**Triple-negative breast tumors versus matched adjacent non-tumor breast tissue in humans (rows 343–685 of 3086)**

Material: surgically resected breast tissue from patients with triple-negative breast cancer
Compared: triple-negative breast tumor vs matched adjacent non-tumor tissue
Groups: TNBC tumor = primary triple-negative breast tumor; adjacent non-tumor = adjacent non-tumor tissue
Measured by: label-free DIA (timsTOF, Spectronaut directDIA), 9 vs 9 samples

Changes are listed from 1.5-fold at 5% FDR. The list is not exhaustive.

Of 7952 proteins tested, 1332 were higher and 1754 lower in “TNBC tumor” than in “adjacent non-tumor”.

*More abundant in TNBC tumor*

| gene name | accession | name | fold |
| --- | --- | --- | --- |
| CTTN | Q14247 | Src substrate cortactin | 2.7x |
| SHMT2 | P34897 | Serine hydroxymethyltransferase, mitochondrial | 2.7x |
| ARMC9 | Q7Z3E5 | LisH domain-containing protein ARMC9 | 2.7x |
| LYPLA1 | O75608 | Acyl-protein thioesterase 1 | 2.7x |
| FADD | Q13158 | FAS-associated death domain protein | 2.7x |
| CKMT1A | P12532 | Creatine kinase U-type, mitochondrial | 2.7x |
| RPS3A | P61247 | Small ribosomal subunit protein eS1 | 2.7x |
| DCUN1D5 | Q9BTE7 | DCN1-like protein 5 | 2.7x |
| RBM17 | Q96I25 | Splicing factor 45 | 2.7x |
| TUT7 | Q5VYS8 | Terminal uridylyltransferase 7 | 2.7x |
| CLEC11A | Q9Y240 | C-type lectin domain family 11 member A | 2.6x |
| BYSL | Q13895 | Bystin | 2.6x |
| PARD6B | Q9BYG5 | Partitioning defective 6 homolog beta | 2.6x |
| ERO1A | Q96HE7 | ERO1-like protein alpha | 2.6x |
| NUP210 | Q8TEM1 | Nuclear pore membrane glycoprotein 210 | 2.6x |
| D7RF68 | D7RF68 | non-specific serine/threonine protein kinase | 2.6x |
| CHLSN | Q9BRJ6 | Protein cholesin | 2.6x |
| COIL | P38432 | Coilin | 2.6x |
| TMCO1 | Q9UM00 | Calcium load-activated calcium channel | 2.6x |
| MCM3 | P25205 | DNA replication licensing factor MCM3 | 2.6x |
| PYCR3 | Q53H96 | Pyrroline-5-carboxylate reductase 3 | 2.6x |
| IPO4 | Q8TEX9 | Importin-4 | 2.6x |
| CSRP2 | Q16527 | Cysteine and glycine-rich protein 2 | 2.6x |
| FASN | P49327 | Fatty acid synthase | 2.6x |
| FKBP10 | Q96AY3 | Peptidyl-prolyl cis-trans isomerase FKBP10 | 2.6x |
| GRSF1 | Q12849 | G-rich sequence factor 1 | 2.6x |
| SULT2B1 | O00204 | Sulfotransferase 2B1 | 2.6x |
| GALNT7 | Q86SF2 | N-acetylgalactosaminyltransferase 7 | 2.6x |
| TOMM34 | Q15785 | Mitochondrial import receptor subunit TOM34 | 2.6x |
| EIF1AX | P47813 | Eukaryotic translation initiation factor 1A, X-chromosomal | 2.6x |
| CILP | O75339 | Cartilage intermediate layer protein 1 | 2.6x |
| SEC22A | Q96IW7 | Vesicle-trafficking protein SEC22a | 2.6x |
| TPMT | P51580 | Thiopurine S-methyltransferase | 2.6x |
| MPDU1 | A0A291FGC8 | Mannose-P-dolichol utilization defect 1 protein | 2.5x |
| TMEM214 | Q6NUQ4 | Transmembrane protein 214 | 2.5x |
| EZR | P15311 | Ezrin | 2.5x |
| GFPT2 | O94808 | Glutamine--fructose-6-phosphate aminotransferase [isomerizing] 2 | 2.5x |
| ZFPL1 | O95159 | Zinc finger protein-like 1 | 2.5x |
| RPL29 | P47914 | Large ribosomal subunit protein eL29 | 2.5x |
| MCMBP | A0A0S2Z5P5 | Mini-chromosome maintenance complex-binding protein | 2.5x |
| GPX7 | Q96SL4 | Glutathione peroxidase 7 | 2.5x |
| EIF2AK2 | P19525 | Interferon-induced, double-stranded RNA-activated protein kinase | 2.5x |
| CNN2 | Q99439 | Calponin-2 | 2.5x |
| ZNF687 | Q8N1G0 | Zinc finger protein 687 | 2.5x |
| TAP1 | Q03518 | Antigen peptide transporter 1 | 2.5x |
| BZW1 | Q7L1Q6 | eIF5-mimic protein 2 | 2.5x |
| COG8 | Q96MW5 | Conserved oligomeric Golgi complex subunit 8 | 2.5x |
| ARPC1B | O15143 | Actin-related protein 2/3 complex subunit 1B | 2.5x |
| PARP1 | P09874 | Poly [ADP-ribose] polymerase 1 | 2.5x |
| GFPT1 | Q06210 | Glutamine--fructose-6-phosphate aminotransferase [isomerizing] 1 | 2.5x |
| CMTM6 | Q9NX76 | CKLF-like MARVEL transmembrane domain-containing protein 6 | 2.5x |
| MCM4 | P33991 | DNA replication licensing factor MCM4 | 2.5x |
| FEN1 | P39748 | Flap endonuclease 1 | 2.5x |
| MRPS7 | Q9Y2R9 | Small ribosomal subunit protein uS7m | 2.5x |
| MYEF2 | A0A0A0MQW0 | Myelin expression factor 2 | 2.5x |
| LONP2 | Q86WA8 | Lon protease homolog 2, peroxisomal | 2.5x |
| B4E295 | B4E295 | Calcium-transporting ATPase | 2.5x |
| HEATR6 | Q6AI08 | HEAT repeat-containing protein 6 | 2.5x |
| TMSB4X | P62328 | Thymosin beta-4 | 2.5x |
| GMIP | Q9P107 | GEM-interacting protein | 2.5x |
| CASP7 | P55210 | Caspase-7 | 2.5x |
| GGCT | O75223 | Gamma-glutamylcyclotransferase | 2.5x |
| HIGD2A | Q9BW72 | HIG1 domain family member 2A, mitochondrial | 2.5x |
| HDLBP | Q00341 | Vigilin | 2.5x |
| HNRNPM | P52272 | Heterogeneous nuclear ribonucleoprotein M | 2.5x |
| FNDC3B | Q53EP0 | Fibronectin type III domain-containing protein 3B | 2.4x |
| RNF213 | A0A0A0MTC1 | E3 ubiquitin-protein ligase RNF213 | 2.4x |
| ULK3 | Q6PHR2 | Serine/threonine-protein kinase ULK3 | 2.4x |
| PTPN9 | P43378 | Tyrosine-protein phosphatase non-receptor type 9 | 2.4x |
| CNOT8 | Q9UFF9 | CCR4-NOT transcription complex subunit 8 | 2.4x |
| TM9SF3 | Q9HD45 | Transmembrane 9 superfamily member 3 | 2.4x |
| LMCD1 | Q9NZU5 | LIM and cysteine-rich domains protein 1 | 2.4x |
| RAP1GAP | P47736 | Rap1 GTPase-activating protein 1 | 2.4x |
| CHMP4B | Q9H444 | Charged multivesicular body protein 4b | 2.4x |
| CDK5 | Q00535 | Cyclin-dependent kinase 5 | 2.4x |
| SAMD9 | Q5K651 | Sterile alpha motif domain-containing protein 9 | 2.4x |
| NIPSNAP1 | Q9BPW8 | Protein NipSnap homolog 1 | 2.4x |
| A5Y5A3 | A5Y5A3 | PC1/MRPS28 fusion protein | 2.4x |
| MROH1 | Q8NDA8 | Maestro heat-like repeat-containing protein family member 1 | 2.4x |
| NSUN2 | Q08J23 | RNA cytosine C(5)-methyltransferase NSUN2 | 2.4x |
| HMGB2 | P26583 | High mobility group protein B2 | 2.4x |
| Q6ICS0 | Q6ICS0 | Annexin | 2.4x |
| AACS | Q86V21 | Acetoacetyl-CoA synthetase | 2.4x |
| C12orf57 | Q99622 | Protein C10 | 2.4x |
| STARD10 | Q9Y365 | START domain-containing protein 10 | 2.4x |
| CAPS | A0A384NYV7 | Calcyphosin | 2.4x |
| STAU1 | O95793 | Double-stranded RNA-binding protein Staufen homolog 1 | 2.4x |
| GALNT6 | Q8NCL4 | Polypeptide N-acetylgalactosaminyltransferase 6 | 2.4x |
| REEP6 | Q96HR9 | Receptor expression-enhancing protein 6 | 2.4x |
| TIMM23 | O14925 | Mitochondrial import inner membrane translocase subunit Tim23 | 2.4x |
| ARFGAP1 | Q8N6T3 | ADP-ribosylation factor GTPase-activating protein 1 | 2.4x |
| XPO5 | Q9HAV4 | Exportin-5 | 2.4x |
| HNRNPDL | O14979 | Heterogeneous nuclear ribonucleoprotein D-like | 2.4x |
| RPS13 | P62277 | Small ribosomal subunit protein uS15 | 2.4x |
| GPC4 | O75487 | Glypican-4 | 2.4x |
| SEC24D | O94855 | Protein transport protein Sec24D | 2.4x |
| ANTXR1 | Q9H6X2 | Anthrax toxin receptor 1 | 2.4x |
| NRDC | O43847 | Nardilysin | 2.4x |
| PSMG2 | Q969U7 | Proteasome assembly chaperone 2 | 2.4x |
| PSME3 | P61289 | Proteasome activator complex subunit 3 | 2.4x |
| DHCR7 | Q9UBM7 | 7-dehydrocholesterol reductase | 2.4x |
| DDX5 | P17844 | Probable ATP-dependent RNA helicase DDX5 | 2.4x |
| AGA | P20933 | N(4)-(beta-N-acetylglucosaminyl)-L-asparaginase | 2.4x |
| MCM7 | P33993 | DNA replication licensing factor MCM7 | 2.4x |
| ACOX3 | O15254 | Peroxisomal acyl-coenzyme A oxidase 3 | 2.4x |
| FKBP4 | Q02790 | Peptidyl-prolyl cis-trans isomerase FKBP4 | 2.4x |
| PCNA | P12004 | Proliferating cell nuclear antigen | 2.4x |
| UFC1 | Q9Y3C8 | Ubiquitin-fold modifier-conjugating enzyme 1 | 2.4x |
| SRP54 | P61011 | Signal recognition particle subunit SRP54 | 2.4x |
| CLIC3 | O95833 | Chloride intracellular channel protein 3 | 2.4x |
| TCEA1 | P23193 | Transcription elongation factor A protein 1 | 2.4x |
| ERMP1 | Q7Z2K6 | Endoplasmic reticulum metallopeptidase 1 | 2.4x |
| BAX | Q07812 | Apoptosis regulator BAX | 2.4x |
| UTP14A | Q9BVJ6 | U3 small nucleolar RNA-associated protein 14 homolog A | 2.4x |
| GOLPH3L | Q9H4A5 | Golgi phosphoprotein 3-like | 2.4x |
| ABHD11 | Q8NFV4 | sn-1-specific diacylglycerol lipase ABHD11 | 2.4x |
| CRAT | P43155 | Carnitine O-acetyltransferase | 2.4x |
| C1QTNF5 | Q9BXJ0 | Complement C1q tumor necrosis factor-related protein 5 | 2.4x |
| MSTO1 | Q9BUK6 | Protein misato homolog 1 | 2.4x |
| NDUFB1 | O75438 | NADH dehydrogenase [ubiquinone] 1 beta subcomplex subunit 1 | 2.4x |
| RPL21 | P46778 | Large ribosomal subunit protein eL21 | 2.4x |
| FBXL18 | Q96ME1 | F-box/LRR-repeat protein 18 | 2.4x |
| UBE2L6 | O14933 | Ubiquitin/ISG15-conjugating enzyme E2 L6 | 2.4x |
| PPP1R2 | P41236 | Protein phosphatase inhibitor 2 | 2.4x |
| MANF | P55145 | Mesencephalic astrocyte-derived neurotrophic factor | 2.4x |
| C0LQF2 | C0LQF2 | Deoxyribonuclease-2-alpha | 2.3x |
| B3KM26 | B3KM26 | Alpha-methylacyl-CoA racemase | 2.3x |
| CASP3 | P42574 | Caspase-3 | 2.3x |
| SLC2A10 | O95528 | Solute carrier family 2, facilitated glucose transporter member 10 | 2.3x |
| P3H1 | Q32P28 | Prolyl 3-hydroxylase 1 | 2.3x |
| MCM5 | P33992 | DNA replication licensing factor MCM5 | 2.3x |
| POGLUT2 | Q6UW63 | Protein O-glucosyltransferase 2 | 2.3x |
| ADSS2 | P30520 | Adenylosuccinate synthetase isozyme 2 | 2.3x |
| FHL3 | Q13643 | Four and a half LIM domains protein 3 | 2.3x |
| CBX8 | Q9HC52 | Chromobox protein homolog 8 | 2.3x |
| CHD7 | Q9P2D1 | Chromodomain-helicase-DNA-binding protein 7 | 2.3x |
| OSTM1 | Q86WC4 | Osteopetrosis-associated transmembrane protein 1 | 2.3x |
| P4HTM | Q9NXG6 | Transmembrane prolyl 4-hydroxylase | 2.3x |
| LRATD2 | Q96KN1 | Protein LRATD2 | 2.3x |
| PIN4 | Q9Y237 | Peptidyl-prolyl cis-trans isomerase NIMA-interacting 4 | 2.3x |
| OAT | P04181 | Ornithine aminotransferase, mitochondrial | 2.3x |
| COG3 | Q96JB2 | Conserved oligomeric Golgi complex subunit 3 | 2.3x |
| RAB31 | Q13636 | Ras-related protein Rab-31 | 2.3x |
| SDSL | Q96GA7 | Serine dehydratase-like | 2.3x |
| DERL1 | Q9BUN8 | Derlin-1 | 2.3x |
| GLB1 | P16278 | Beta-galactosidase | 2.3x |
| DYM | Q7RTS9 | Dymeclin | 2.3x |
| HNRNPU | Q00839 | Heterogeneous nuclear ribonucleoprotein U | 2.3x |
| B7Z5V6 | B7Z5V6 | Lysosomal alpha-glucosidase | 2.3x |
| GUSB | P08236 | Beta-glucuronidase | 2.3x |
| NOP16 | Q9Y3C1 | Nucleolar protein 16 | 2.3x |
| NCEH1 | Q6PIU2 | Neutral cholesterol ester hydrolase 1 | 2.3x |
| TMED3 | Q9Y3Q3 | Transmembrane emp24 domain-containing protein 3 | 2.3x |
| MRPL55 | Q7Z7F7 | Large ribosomal subunit protein mL55 | 2.3x |
| CAPG | P40121 | Macrophage-capping protein | 2.3x |
| CTSB | P07858 | Cathepsin B | 2.3x |
| LBH | B5MBX5 | Protein LBH | 2.3x |
| COPB1 | P53618 | Coatomer subunit beta | 2.3x |
| MAGI3 | Q5TCQ9 | Membrane-associated guanylate kinase, WW and PDZ domain-containing protein 3 | 2.3x |
| RAC2 | B1AH77 | Rac family small GTPase 2 | 2.3x |
| TUT1 | Q9H6E5 | Speckle targeted PIP5K1A-regulated poly(A) polymerase | 2.3x |
| OAS2 | P29728 | 2'-5'-oligoadenylate synthase 2 | 2.3x |
| NTMT1 | Q9BV86 | N-terminal Xaa-Pro-Lys N-methyltransferase 1 | 2.3x |
| CACYBP | Q9HB71 | Calcyclin-binding protein | 2.3x |
| STK17B | O94768 | Serine/threonine-protein kinase 17B | 2.3x |
| BET1L | Q9NYM9 | BET1-like protein | 2.2x |
| TRMT10C | Q7L0Y3 | tRNA methyltransferase 10 homolog C | 2.2x |
| RAVER1 | A0A087WZ13 | Ribonucleoprotein PTB-binding 1 | 2.2x |
| HSP90AB1 | P08238 | Heat shock protein HSP 90-beta | 2.2x |
| TARS2 | Q9BW92 | Threonine--tRNA ligase, mitochondrial | 2.2x |
| PATL1 | Q86TB9 | Protein PAT1 homolog 1 | 2.2x |
| MED27 | Q6P2C8 | Mediator of RNA polymerase II transcription subunit 27 | 2.2x |

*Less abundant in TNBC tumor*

| id | name | fold |
| --- | --- | --- |
| PAPLN | Papilin | 6.6x |
| CA2 | Carbonic anhydrase 2 | 6.5x |
| CDH13 | Cadherin-13 | 6.5x |
| A0A5C2FV65 | IGL c779_light_IGKV3-20_IGKJ2 | 6.5x |
| A0A5C2GQX0 | IG c1608_heavy_IGHV3-33_IGHD3-9_IGHJ4 | 6.5x |
| A0A5C2GBL4 | IGH + IGL c8_light_IGLV2-14_IGLJ3 | 6.5x |
| A0A5C2GML1 | IG c428_heavy_IGHV3-72_IGHD3-3_IGHJ6 | 6.5x |
| A0A5C2GCL4 | IGH + IGL c488_heavy_IGHV5-51_IGHD3-10_IGHJ6 | 6.4x |
| A0A5C2GRB4 | IG c24_light_IGKV2-24_IGKJ1 | 6.4x |
| A0A125U0U7 | MS-C1 heavy chain variable region | 6.4x |
| A0A5C2GTT7 | IG c925_light_IGKV4-1_IGKJ2 | 6.4x |
| PI16 | Peptidase inhibitor 16 | 6.4x |
| A0A5C2GJG0 | IG c627_heavy_IGHV3-33_IGHD6-19_IGHJ4 | 6.4x |
| A0A5C2FX99 | IGL c1589_light_IGKV4-1_IGKJ4 | 6.4x |
| A0A5C2FVL3 | IGL c216_light_IGKV3-20_IGKJ1 | 6.4x |
| A0A5C2GJR5 | IG c837_light_IGKV1-39_IGKJ2 | 6.4x |
| A0A7S5EWV6 | IGH c1544_heavy_IGHV1-18_IGHD6-13_IGHJ3 | 6.4x |
| CHRDL1 | Chordin-like protein 1 | 6.4x |
| PKLR | Pyruvate kinase PKLR | 6.4x |
| A0A5C2GM41 | IG c426_heavy_IGHV3-23_IGHD1-26_IGHJ4 | 6.3x |
| A0A5C2G219 | IGL c1862_light_IGKV1-5_IGKJ2 | 6.3x |
| A0A5C2GPL7 | IG c1326_heavy_IGHV3-49_IGHD2-15_IGHJ4 | 6.3x |
| SPTB | Spectrin beta chain, erythrocytic | 6.3x |
| A0A7S5EWS1 | IGH c768_heavy_IGHV3-48_IGHD4-17_IGHJ3 | 6.3x |
| A0A5C2FVP1 | IGL c872_light_IGKV1D-17_IGKJ1 | 6.3x |
| A0A5C2G561 | IGL c3566_light_IGKV4-1_IGKJ2 | 6.3x |
| VLDLR | Very low-density lipoprotein receptor | 6.3x |
| A0A5C2G6H2 | IGH c519_heavy__IGHV4-59_IGHD6-6_IGHJ4 | 6.2x |
| A0A5C2GN23 | IG c263_heavy_IGHV4-34_IGHD4-23_IGHJ6 | 6.2x |
| A0A7S5BZS9 | IGH c1341_heavy_IGHV3-7_IGHD2-21_IGHJ5 | 6.2x |
| MTURN | Maturin | 6.2x |
| DKFZp781M0386 | Uncharacterized protein DKFZp781M0386 | 6.2x |
| A0A7S5BYR6 | IGH c747_heavy_IGHV3-30_IGHD7-27_IGHJ3 | 6.2x |
| A0A5C2GRH3 | IG c1314_heavy_IGHV3-53_IGHD3-10_IGHJ6 | 6.2x |
| A0A5C2GU59 | IG c1054_light_IGKV1-27_IGKJ1 | 6.2x |
| A0A7S5C2R3 | IGH c2812_heavy_IGHV3-48_IGHD1-26_IGHJ4 | 6.2x |
| ELANE | Neutrophil elastase | 6.1x |
| A0A7S5C5J5 | IGH c3499_heavy_IGHV5-51_IGHD6-19_IGHJ3 | 6.1x |
| CPM | Carboxypeptidase M | 6.1x |
| A0A5C2GKC7 | IG c817_heavy_IGHV3-48_IGHD3-3_IGHJ4 | 6.1x |
| MAP4K3 | Mitogen-activated protein kinase kinase kinase kinase 3 | 6.1x |
| PON1 | Serum paraoxonase/arylesterase 1 | 6.1x |
| A0A5C2GAT8 | IGL c542_light_IGKV1-5_IGKJ1 | 6.1x |
| A0A7S5C0A6 | IGH c1527_heavy_IGHV3-33_IGHD6-25_IGHJ6 | 6.1x |
| A0A7S5C204 | IGH c1624_heavy_IGHV1-46_IGHD3-10_IGHJ6 | 6.1x |
| A0A5C2FWX1 | IGL c1164_light_IGKV3-20_IGKJ3 | 6.1x |
| A0A5C2GGH9 | IG c724_heavy_IGHV3-13_IGHD5-12_IGHJ2 | 6.1x |
| ORM1 | Alpha-1-acid glycoprotein 1 | 6.1x |
| Q96K68 | cDNA FLJ14473 fis, clone MAMMA1001080, highly similar to Homo sapiens SNC73 protein (SNC73) mRNA | 6.1x |
| SERPINA6 | Corticosteroid-binding globulin | 6.1x |
| A0A7S5BXM9 | IGH c51_heavy_IGHV3-30_IGHD2-2_IGHJ6 | 6.1x |
| EHD2 | EH domain-containing protein 2 | 6.1x |
| FBLN7 | Fibulin-7 | 6x |
| A0A7S5EW21 | IGH c4186_heavy_IGHV3-23_IGHD5-12_IGHJ5 | 6x |
| A0A5C2GMT4 | IG c755_heavy_IGHV4-39_IGHD1-26_IGHJ5 | 6x |
| STN1 | CST complex subunit STN1 | 6x |
| A0A5C2FYZ3 | IGL c875_light_IGKV3-20_IGKJ1 | 6x |
| A0A5C2G469 | IGL c3909_light_IGKV3-11_IGKJ4 | 6x |
| A0A5C2G7H9 | IGL c3707_light_IGKV1D-13_IGKJ3 | 6x |
| IL33 | Interleukin-33 | 6x |
| OLFML1 | Olfactomedin-like protein 1 | 6x |
| A0A5C2GBC5 | IGH c545_heavy__IGHV2-5_IGHD5-18_IGHJ4 | 6x |
| A0A7S5C0M2 | IGH c1130_heavy_IGHV3-43_IGHD3-22_IGHJ4 | 6x |
| A0A5C2G7H5 | IGH c562_heavy__IGHV3-23_IGHD4-11_IGHJ4 | 6x |
| A0A5C2GAN2 | IGH + IGL c266_light_IGKV1-27_IGKJ4 | 5.9x |
| SEC14L4 | SEC14-like protein 4 | 5.9x |
| A0A5C2GHB7 | IG c677_heavy_IGHV3-9_IGHD6-13_IGHJ4 | 5.9x |
| A0A5C2GQH9 | IG c1646_heavy_IGHV4-34_IGHD6-19_IGHJ5 | 5.9x |
| SFRP1 | Secreted frizzled-related protein 1 | 5.9x |
| A0A5C2GQ84 | IG c1556_heavy_IGHV3-48_IGHD6-19_IGHJ6 | 5.9x |
| A0A0X9V981 | MS-A2 light chain variable region | 5.9x |
| DMD | Dystrophin | 5.9x |
| A0A5C2GN44 | IG c54_heavy_IGHV3-7_IGHD3-9_IGHJ5 | 5.9x |
| EPX | Eosinophil peroxidase | 5.9x |
| A0A5C2GVU1 | IG c1453_light_IGKV3-11_IGKJ5 | 5.9x |
| A0A5C2GAL8 | IGH + IGL c122_heavy_IGHV3-21_IGHD2-15_IGHJ4 | 5.9x |
| A0A5C2GMQ9 | IG c1335_light_IGKV1D-33_IGKJ3 | 5.9x |
| A0A5C2GVY3 | IG c1601_light_IGLV3-21_IGLJ3 | 5.9x |
| VSIG4 | V-set and immunoglobulin domain-containing protein 4 | 5.8x |
| A0A5C2GHI6 | IG c437_heavy_IGHV3-74_IGHD5-24_IGHJ6 | 5.8x |
| BMPER | BMP-binding endothelial regulator protein | 5.8x |
| A0A7S5EVR2 | IGH c2565_heavy_IGHV3-43_IGHD3-16_IGHJ3 | 5.8x |
| A0A5C2FY51 | IGL c1096_light_IGLV6-57_IGLJ2 | 5.8x |
| A0A5C2G8C6 | IGL c56_light_IGKV3D-20_IGKJ4 | 5.8x |
| A0A5C2FUV2 | IGL c444_light_IGKV1-17_IGKJ2 | 5.8x |
| A0A5C2G7N4 | IGH c527_heavy__IGHV3-73_IGHD7-27_IGHJ6 | 5.8x |
| A0A1W6IYJ9 | N90-VRC38.01 light chain variable region | 5.8x |
| DES | Desmin | 5.8x |
| CHGB | Secretogranin-1 | 5.8x |
| A0A7S5BYN9 | IGH c696_heavy_IGHV3-33_IGHD6-19_IGHJ4 | 5.8x |
| IGHM | Immunoglobulin heavy constant mu | 5.8x |
| A0A5C2G0Z6 | IGL c2829_light_IGKV4-1_IGKJ4 | 5.7x |
| SCARA5 | Scavenger receptor class A member 5 | 5.7x |
| A0A7S5EYX3 | IGH c3903_heavy_IGHV3-23_IGHD4-23_IGHJ6 | 5.7x |
| A0A5C2GNA0 | IG c796_heavy_IGHV3-33_IGHD4-17_IGHJ4 | 5.7x |
| P0DOX3 | Immunoglobulin delta heavy chain | 5.7x |
| A0A5C2G662 | IGH c466_heavy__IGHV3-20_IGHD7-27_IGHJ2 | 5.7x |
| A0A5C2GAI0 | IGH + IGL c105_light_IGKV1D-13_IGKJ1 | 5.7x |
| A0A5C2GKN5 | IG c369_heavy_IGHV3-74_IGHD1-26_IGHJ4 | 5.7x |
| LEP | Leptin | 5.7x |
| A0A5C2GN22 | IG c180_light_IGKV3-20_IGKJ3 | 5.7x |
| A0A7S5EWB1 | IGH c899_heavy_IGHV3-23_IGHD6-19_IGHJ6 | 5.7x |
| A0A5C2GBN0 | IGL c121_light_IGKV3-15_IGKJ3 | 5.7x |
| A0A7S5C3C4 | IGH c3448_heavy_IGHV3-48_IGHD2-15_IGHJ4 | 5.7x |
| A0A5C2G2S0 | IGL c2890_light_IGLV1-44_IGLJ2 | 5.7x |
| A0A5C2FVR9 | IGL c1101_light_IGKV1D-17_IGKJ1 | 5.7x |
| A0A7S5C3N7 | IGH c1135_heavy_IGHV5-51_IGHD2-21_IGHJ3 | 5.7x |
| IGHV4-39 | IGHV4-39 protein | 5.7x |
| RPP40 | Ribonuclease P protein subunit p40 | 5.7x |
| A0A5C2GA56 | IGH c145_heavy__IGHV3-20_IGHD3-10_IGHJ4 | 5.7x |
| A0A5C2GJV5 | IG c774_heavy_IGHV3-7_IGHD3-3_IGHJ6 | 5.7x |
| CDH5 | Cadherin-5 | 5.7x |
| A0A5C2GA87 | IGH + IGL c41_heavy_IGHV3-33_IGHD4-17_IGHJ6 | 5.6x |
| APOC3 | Apolipoprotein C-III | 5.6x |
| HSPA12A | Heat shock 70 kDa protein 12A | 5.6x |
| A0A109PW33 | MS-C1 light chain variable region | 5.6x |
| LPL | Lipoprotein lipase | 5.6x |
| A0A5C2GL29 | IG c265_heavy_IGHV3-74_IGHD4-23_IGHJ4 | 5.6x |
| VK3 | VK3 protein | 5.5x |
| MATN2 | Matrilin-2 | 5.5x |
| A0A5C2GU13 | IG c891_light_IGKV3-15_IGKJ4 | 5.5x |
| A0A5C2GJ22 | IG c699_heavy_IGHV3-23_IGHD3-10_IGHJ4 | 5.5x |
| A0A5C2GA02 | IGH + IGL c553_heavy_IGHV4-39_IGHD6-19_IGHJ3 | 5.5x |
| A0A5C2GMT2 | IG c481_light_IGKV1D-8_IGKJ1 | 5.5x |
| A0A5C2GPH1 | IG c584_heavy_IGHV1-18_IGHD3-10_IGHJ4 | 5.5x |
| A0A5C2G847 | IGH c578_heavy__IGHV3-74_IGHD1-26_IGHJ4 | 5.5x |
| A0A5C2GTN8 | IG c1219_heavy_IGHV5-51_IGHD3-10_IGHJ3 | 5.5x |
| A0A5C2GH20 | IG c188_heavy_IGHV3-30_IGHD3-22_IGHJ5 | 5.5x |
| A0A7S5C2Z3 | IGH c2405_heavy_IGHV3-64_IGHD3-16_IGHJ4 | 5.5x |
| LTV1 | Protein LTV1 homolog | 5.5x |
| S6C4R2 | IgG H chain | 5.5x |
| A0A5C2G7W7 | IGL c457_light_IGLV6-57_IGLJ2 | 5.5x |
| A0A7S5C0T8 | IGH c1220_heavy_IGHV3-7_IGHD3-3_IGHJ4 | 5.5x |
| A0A5C2GQE4 | IG c100_light_IGKV1D-33_IGKJ2 | 5.5x |
| A0A5C2GDM9 | IGH c71_heavy__IGHV3-7_IGHD4-23_IGHJ3 | 5.5x |
| CSAD | Cysteine sulfinic acid decarboxylase | 5.5x |
| RDH16 | Retinol dehydrogenase 16 | 5.5x |
| HPX | Hemopexin | 5.4x |
| A0A5C2GEX4 | IG c879_heavy_IGHV3-49_IGHD5-24_IGHJ6 | 5.4x |
| A0A5C2FW10 | IGL c1201_light_IGKV1D-39_IGKJ5 | 5.4x |
| A0A5C2GAH2 | IGL c3403_light_IGKV2D-29_IGKJ3 | 5.4x |
| MBP | Myelin basic protein | 5.4x |
| A0A5C2G647 | IGH c42_heavy__IGHV5-51_IGHD3-10_IGHJ4 | 5.4x |
| ADH1C | Alcohol dehydrogenase 1C | 5.4x |
| MMRN2 | Multimerin-2 | 5.4x |
| A0A5C2GL78 | IG c952_light_IGKV3-11_IGKJ5 | 5.4x |
| A0A5C2FUD7 | IGL c469_light_IGKV1-12_IGKJ4 | 5.4x |
| A0A5C2FVF5 | IGL c50_light_IGKV1-5_IGKJ4 | 5.4x |
| A0A5C2GS63 | IG c211_light_IGKV1-27_IGKJ4 | 5.4x |
| A0A5C2G5V9 | IGH c356_heavy__IGHV3-43_IGHD3-9_IGHJ3 | 5.4x |
| A0A5C2GGW2 | IG c515_heavy_IGHV3-23_IGHD4-17_IGHJ3 | 5.4x |
| A0A5C2GT88 | IG c1720_heavy_IGHV3-7_IGHD1-7_IGHJ5 | 5.4x |
| AHSG | Alpha-2-HS-glycoprotein | 5.4x |
| A0A7T0PXU8 | Immunglobulin heavy chain variable region | 5.4x |
| A0A5C2G8Z3 | IGL c285_light_IGKV4-1_IGKJ4 | 5.4x |
| A0A5C2GP67 | IG c633_heavy_IGHV3-21_IGHD6-19_IGHJ6 | 5.4x |
| A0A5C2FY23 | IGL c1861_light_IGKV2-28_IGKJ1 | 5.4x |
| A0A5C2G435 | IGL c1063_light_IGKV3-20_IGKJ4 | 5.4x |
| A0N8J1 | V(k)3 sequence of NG9 gene from fetal liver DNA | 5.4x |
| A0A5C2H0S8 | IG c1548_light_IGKV1-9_IGKJ4 | 5.3x |
| KCNN4 | Intermediate conductance calcium-activated potassium channel protein 4 | 5.3x |
| A0A5C2GH70 | IG c941_heavy_IGHV3-7_IGHD3-3_IGHJ6 | 5.3x |
| A0A5C2H3L0 | IG c1606_light_IGKV4-1_IGKJ2 | 5.3x |
| A0A5C2G9C6 | IGH + IGL c430_heavy_IGHV3-74_IGHD3-22_IGHJ4 | 5.3x |
| BCHE | Cholinesterase | 5.3x |
| A0A5C2GX22 | IG c1196_light_IGKV1D-39_IGKJ1 | 5.3x |
| A0A5C2G3L5 | IGL c2027_light_IGLV1-40_IGLJ3 | 5.3x |
| A0A5C2FXE6 | IGL c926_light_IGKV3-20_IGKJ2 | 5.3x |
| A0A5C2FXX3 | IGL c1494_light_IGKV3-15_IGKJ5 | 5.3x |
| A0A5C2GF74 | IG c376_heavy_IGHV3-21_IGHD3-9_IGHJ4 | 5.3x |
| A0A5C2GUI4 | IG c1185_light_IGKV1-6_IGKJ1 | 5.3x |